# Rattus norvegicus Rpl11, Large ribosomal subunit protein uL5 [P62914]

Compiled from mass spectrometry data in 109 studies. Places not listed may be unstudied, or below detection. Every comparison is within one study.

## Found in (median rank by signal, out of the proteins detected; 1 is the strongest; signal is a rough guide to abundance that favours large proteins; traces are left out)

  cultured neuronal cells  no. 77 of 6300 (1 study)
  submandibular gland  no. 120 of 4700 (1 study)
  INS-1 cells  no. 150 of 5000 (1 study)
  NR8383 cells  no. 170 of 6000 (1 study)
  prostate  no. 150 of 3900 (1 study)
  thymus  no. 200 of 3800 (1 study)
  INS-1 832/13 cells  no. 190 of 3200 (1 study)
  RCS cells  no. 200 of 3400 (1 study)
  spleen  no. 190 of 2600 (1 study)
  cerebral cortex  no. 240 of 3900 (1 study)
  INS-1E cells  no. 330 of 6300 (2 studies, 190 to 470)
  bone marrow mesenchymal stromal cells  no. 360 of 7300 (1 study)
  lung  no. 360 of 5100 (3 studies, 230 to 440)
  cardiomyocytes  no. 340 of 3500 (4 studies, 270 to 1300)
  glomerulus  no. 460 of 6200 (1 study)
  ovary  no. 290 of 2400 (1 study)
  testis  no. 340 of 3000 (4 studies, 220 to 460)
  R28 cells  no. 410 of 4200 (1 study)
  atrial cardiomyocytes  no. 420 of 4400 (1 study)
  liver  no. 390 of 3300 (12 studies, middle half 270 to 560)
  cardiac fibroblasts  no. 360 of 2800 (1 study)
  PC12 cells  no. 430 of 3600 (3 studies, 150 to 530)
  oligodendrocyte precursor cells  no. 420 of 3400 (1 study)
  skin  no. 200 of 780 (1 study)
  primary hepatocytes  no. 340 of 2200 (1 study)
  astrocytes  no. 350 of 2200 (2 studies, 260 to 440)
  kidney  no. 470 of 4000 (6 studies, 360 to 760)
  ependymal cells  no. 260 of 1100 (1 study)
  spinal cord  no. 550 of 4900 (3 studies, 460 to 1100)
  skeletal muscle  no. 400 of 2600 (2 studies, 380 to 430)
  cortical neurons  no. 460 of 3300 (2 studies, 450 to 480)
  kidney tubules  no. 640 of 5900 (1 study)
  trigeminal ganglion  no. 600 of 4800 (1 study)
  tendon  no. 140 of 220 (1 study)
  heart ventricle  no. 440 of 2100 (1 study)
  spermatocytes  no. 680 of 4300 (1 study)
  periodontal ligament  no. 260 of 600 (1 study)
  blood  no. 400 of 1400 (1 study)
  left ventricle  no. 840 of 5400 (1 study)
  colon  no. 490 of 1800 (1 study)
  right atrium  no. 910 of 5700 (1 study)
  nucleus accumbens  no. 930 of 5900 (2 studies, 890 to 980)
  muscle  no. 460 of 1400 (1 study)
  Sertoli cells  no. 830 of 4400 (1 study)
  spermatids  no. 820 of 4200 (1 study)
  right ventricle  no. 780 of 3200 (2 studies, 610 to 950)
  heart  no. 650 of 2100 (13 studies, middle half 530 to 900)
  brain  no. 820 of 3000 (8 studies, middle half 670 to 900)
  biotube graft  no. 610 of 1600 (1 study)
  left atrium  no. 1200 of 5600 (1 study)
  heart left ventricle  no. 930 of 3300 (4 studies, 540 to 1200)
  medial prefrontal cortex  no. 1100 of 4500 (1 study)
  hippocampus  no. 1100 of 4200 (10 studies, middle half 950 to 1300)
  cardiomyocyte-neuron co-culture  no. 840 of 2500 (1 study)
  medial amygdala  no. 1100 of 4500 (1 study)
  C6 cells  no. 570 of 1100 (2 studies, 440 to 700)
  spinal dorsal horn  no. 810 of 1700 (1 study)
  neurointermediate lobe of pituitary  no. 1800 of 7400 (2 studies, 1100 to 2400)
  plantaris muscle  no. 700 of 1100 (1 study)
  frontal cortex  no. 1700 of 5800 (2 studies, 1500 to 1800)
  bronchoalveolar lavage fluid  no. 730 of 1100 (1 study)
  neocortex  no. 1300 of 3300 (1 study)
  heart primordium  no. 2200 of 7200 (1 study)
  primitive heart tube  no. 2200 of 7100 (1 study)
  cochlea  no. 1300 of 2000 (1 study)
  cerebellar white matter  no. 2100 of 4900 (1 study)
  lateral septum  no. 2100 of 3800 (1 study)
  cerebellum molecular layer  no. 2600 of 5100 (1 study)

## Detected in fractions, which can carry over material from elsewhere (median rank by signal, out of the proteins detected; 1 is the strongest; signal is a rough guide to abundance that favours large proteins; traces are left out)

  INS-1E cells, membranes  no. 110 of 9300 (1 study)
  INS-1E cells, nucleus  no. 120 of 9300 (1 study)
  forebrain, nucleus  no. 91 of 850 (1 study)
  spermatids, manchette  no. 130 of 1700 (1 study)
  INS-1E cells, cytoplasm  no. 280 of 6800 (1 study)
  liver, microsomes  no. 330 of 5400 (1 study)
  brain, synaptic vesicles  no. 360 of 3200 (1 study)
  cultured neuronal cells, culture medium  no. 460 of 2900 (1 study)
  BxPC-3 cells, extracellular vesicles (Homo sapiens with Rattus norvegicus)  no. 280 of 960 (1 study)
  right ventricle, mitochondria  no. 590 of 2500 (1 study)
  PC12 cells, culture medium  no. 560 of 1900 (1 study)

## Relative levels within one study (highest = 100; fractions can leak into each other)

  liver 100, spleen 79, testis 52, kidney 48, down to brain 26
  liver 100, testis 76, kidney 62, brain 43
  fractions of INS-1E cells: nucleus 100, membranes 56, cytoplasm 34, whole 34

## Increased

  7-day myotubes vs undifferentiated myoblasts, in membrane-enriched fraction of rat L6 myoblast cell line differentiated into myotubes: 1.4× (n=3)

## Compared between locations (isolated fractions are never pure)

  brain vs liver, in Rattus norvegicus: 2.4× lower (n=3)
  nucleus vs total lysate, in Rattus norvegicus INS-1E cells: 2.6× higher (n=3)
  kidney vs liver, in Rattus norvegicus: 1.6× lower (n=3)
  left atrium vs left ventricle, in heart tissue of rats: 1.8× lower (n=3)
  liver vs brain, in Rattus norvegicus: 3.6× higher (n=8, technical repeats)
  skeletal muscle vs liver, both fresh frozen, in Rattus norvegicus: 2.3× lower (n=4)
  testis vs liver, both fresh frozen, in Rattus norvegicus: 2× lower (n=4)